## PE 18:1_22:5

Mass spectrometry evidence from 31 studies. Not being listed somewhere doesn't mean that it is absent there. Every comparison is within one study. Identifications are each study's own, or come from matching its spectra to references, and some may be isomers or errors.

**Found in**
* liver (Mus musculus)  4 studies
* blood plasma (Homo sapiens)  2 studies
* left ventricle (Homo sapiens)  2 studies
* MDA-MB-231 cells (Homo sapiens)  2 studies
* MIA PaCa-2 cells (Homo sapiens)  2 studies
* Hep3B cells (Homo sapiens)  2 studies
* bone marrow-derived macrophages (Mus musculus)  2 studies
* skeletal muscle (Danio rerio)  1 study
* HEK293 cells (Homo sapiens)  1 study
* tongue (Homo sapiens)  1 study
* dedifferentiated liposarcoma cells (Homo sapiens)  1 study
* subcutaneous adipose tissue (Homo sapiens)  1 study
* visceral adipose tissue (Homo sapiens)  1 study
* U2OS cells (Homo sapiens)  1 study
* MCF-7 cells (Homo sapiens)  1 study
* T-47D cells (Homo sapiens)  1 study
* A549 cells (Homo sapiens)  1 study
* PANC-1 cells (Homo sapiens)  1 study
* blood (Homo sapiens)  1 study
* RCC4 cells (Homo sapiens)  1 study
* adrenal gland (Mus musculus)  1 study
* kidney (Mus musculus)  1 study
* skeletal muscle (Mus musculus)  1 study
* small intestine (Mus musculus)  1 study
* testis (Mus musculus)  1 study
* white adipose tissue (Mus musculus)  1 study
* embryonic fibroblasts (Mus musculus)  1 study
* heart (Mus musculus)  1 study
* KPC cells (Mus musculus)  1 study
* tumor allograft (Mus musculus)  1 study
* CD8+ T cells (Mus musculus)  1 study
* spleen (Myotis lucifugus)  1 study
* spleen (Myotis lucifugus with Pseudogymnoascus destructans)  1 study
* white adipose tissue (Myotis lucifugus)  1 study

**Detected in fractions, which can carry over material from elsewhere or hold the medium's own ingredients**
* skeletal muscle, mitochondria (Mus musculus)  1 study

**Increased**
* bone marrow-derived macrophages differentiated in culture from C57BL/6J mice | TLR7 ligand (24 h) vs untreated | 1.7× (n=4)
* bone marrow-derived macrophages differentiated in culture from C57BL/6J mice | TLR9 ligand (24 h) vs untreated | 1.9× (n=4)
* bone marrow-derived macrophages differentiated in culture from C57BL/6J mice | TLR2 ligand (48 h) vs untreated | 1.9× (n=4)
* bone marrow-derived macrophages differentiated in culture from C57BL/6J mice | TLR7 ligand (48 h) vs untreated | 1.8× (n=4)
* bone marrow-derived macrophages from C57BL/6J mice | TLR4 ligand (48 h) vs untreated | 1.9× (n=4)
* bone marrow-derived macrophages from mice | LPS plus IFNγ vs untreated | 3.1× (n=4)
* activated OT-I CD8+ T cells from mice expanded in culture | phosphoethanolamine (1 day) vs control medium | 2.7× (n=5)
* activated OT-I CD8+ T cells from mice expanded in culture | phosphoethanolamine (3 days) vs control medium | 3.1× (n=5)
* activated OT-I CD8+ T cells from mice expanded in culture | phosphoethanolamine (5 days) vs control medium | 2.5× (n=5)
* human Hep3B cells expressing wild-type PNPLA3 | oleic acid (24 h) vs basal medium, in wild-type PNPLA3 cells | 1.8× (n=12)
* kidney of 8-10 week old male C57BL/6J mice | Fads2 knockout vs wild type | 2.3× (n=3)
* liver of 8-10 week old male C57BL/6J mice | Fads2 knockout vs wild type | 1.6× (n=3)
* skeletal muscle of 8-10 week old male C57BL/6J mice | Fads2 knockout vs wild type | 2.9× (n=3)
* human T-47D breast cancer cells | palbociclib (200 nM, 7 days) vs DMSO | 1.6× (n=4)
* white adipose tissue of 8-10 week old male C57BL/6J mice | Fads2 knockout vs wild type | 2.4× (n=3)

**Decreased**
* testis of 8-10 week old male C57BL/6J mice | Fads2 knockout vs wild type | 13× (n=3)
* human U2OS osteosarcoma cells expressing Dmr-PERK | dimerizer (24 h) vs untreated | 1.6× (n=3)